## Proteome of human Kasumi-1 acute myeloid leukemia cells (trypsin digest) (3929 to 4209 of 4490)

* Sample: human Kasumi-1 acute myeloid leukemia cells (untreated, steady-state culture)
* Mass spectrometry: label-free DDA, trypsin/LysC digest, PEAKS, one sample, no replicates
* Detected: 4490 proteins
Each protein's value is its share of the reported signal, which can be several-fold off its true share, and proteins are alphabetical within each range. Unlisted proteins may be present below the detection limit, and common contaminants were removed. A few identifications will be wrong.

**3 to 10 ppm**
* AKT2
* APOBEC3G
* C1orf50
* CAPN7
* CASP10
* COQ9
* CORO7
* DNAJA3
* DYNLT3
* ECD
* EIF4E2
* GPA33
* HHEX
* HUS1
* IMPACT
* ITGB1BP1
* KIF1B
* LRBA
* LRRFIP1
* MAP2K7
* MAP3K4
* MED6
* MGAT1
* MGRN1
* MTMR6
* NCF1
* NFXL1
* OCC1
* P2RX7
* PCYOX1
* PEF1
* PHKA1
* RBM6
* RXRB
* SLC43A1
* SPTY2D1
* TARS3

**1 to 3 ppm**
* ABHD16A
* ACAD10
* ACOX3
* ACSL5
* ADD3
* ADGRB1
* ADNP2
* AGAP3
* AGO1
* ALAD
* ANAPC16
* ANKLE1
* ANKS1A
* ARHGAP19
* ARL2BP
* ARPIN
* ATF2
* ATG16L1
* ATN1
* ATXN2L
* B3GNT2
* BTF3
* BTN2A1
* BUD23
* C17orf75
* C19orf47
* C1orf198
* C2CD5
* C9orf85
* CANT1
* CASP4
* CASP7
* CBR4
* CCDC51
* CCDC59
* CD38
* CDCA5
* CENPA
* CENPS
* CEP170
* CERS5
* CHML
* CIAO3
* CLPTM1L
* CNPY4
* COQ6
* COX18
* CTU1
* CUEDC2
* CUL7
* DAB2
* DAPK3
* DCAF16
* DCTN5
* DGAT1
* DIS3L
* DLD
* DNMT1
* DOP1B
* DUSP22
* EHD4
* ELMOD2
* ERAP2
* FAM120C
* FAM3A
* FBXO3
* FCGRT
* FGGY
* FUT4
* GFER
* GLT8D1
* GPR180
* GSK3B
* GTPBP2
* GTPBP6
* HIKESHI
* HOMER1
* HOXA5
* IBA57
* IFRD2
* IL27RA
* ING2
* INIP
* INPP5B
* INTS2
* ITGA3
* IVNS1ABP
* JMJD6
* JUNB
* KANK2
* KAT14
* KDM6A
* KIF20B
* KTN1
* LENG1
* LGALS8
* LIN9
* LMCD1
* LMO7
* LYRM7
* MAN1B1
* MANBA
* MAP2K3
* MAP3K2
* MAP4K1
* MAPK14
* MAPKAP1
* METAP2
* METTL8
* MFGE8
* MFN1
* MGA
* MICALL1
* MKNK1
* MLYCD
* MMP14
* MND1
* MPRIP
* MSL3
* MTMR9
* MYBL2
* MYO1B
* MYO9A
* NAA80
* NCAPG2
* NDC1
* NDUFA6
* NDUFAF7
* NEDD4L
* NFU1
* NIT1
* NKAP
* NKIRAS2
* NKTR
* NMRAL1
* NOL12
* NRDE2
* NSMCE4A
* NUF2
* NUP214
* OGFOD2
* OMA1
* ORC5
* ORMDL3
* OXR1
* PANK1
* PATL1
* PDCD7
* PDPK1
* PDPR
* PEX13
* PHF14
* PHF2
* PHF20
* PHF21A
* PI4KB
* PIAS4
* PIK3CB
* PIKFYVE
* PIP4P2
* PNISR
* PNKD
* PNPLA6
* POC5
* POFUT1
* POGLUT2
* POLR2H
* POM121
* PPCDC
* PPP1R2
* PPP1R3D
* PROCR
* PRR14L
* PTDSS1
* QSOX2
* R3HDM1
* R3HDM2
* RAB5IF
* RECQL4
* RET
* RETSAT
* ROMO1
* RPAP2
* RPUSD4
* RSL24D1
* SCAMP4
* SENP1
* SENP6
* SKA3
* SLC27A4
* SMC5
* SP2
* ST18
* STAT1
* STRADA
* STX5
* STYXL2
* SWAP70
* SZT2
* TAMM41
* TATDN2
* TBC1D23
* TBKBP1
* TCEAL1
* TGS1
* TM7SF2
* TMC6
* TMED2
* TMEM115
* TMEM120B
* TMEM128
* TMEM164
* TNPO3
* TRIM26
* TRIM4
* TRIP4
* TRPM7
* TTC21B
* TTC5
* TUBGCP6
* TUT1
* TYW5
* UAP1
* UBAC1
* UBE2C
* UBE3A
* UBE4B
* UBIAD1
* UHRF2
* UNC93B1
* WARS2
* WIPF3
* YES1
* YJU2
* ZC3H14
* ZCCHC9
* ZDHHC6
* ZKSCAN1
* ZNF280D
* ZNF362
* ZNF414
* ZNF608
* ZNF609
* ZNRD2